ctbp2a (C-terminal-binding protein 2) in Danio rerio [Q5BU19]

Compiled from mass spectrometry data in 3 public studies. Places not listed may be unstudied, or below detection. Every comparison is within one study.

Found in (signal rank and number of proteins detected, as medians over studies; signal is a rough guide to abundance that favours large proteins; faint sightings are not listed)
- PAC2 cells — #400 of 6400 (1 study)
- larva — #970 of 6000 (1 study)
- eye — #1100 of 2700 (1 study)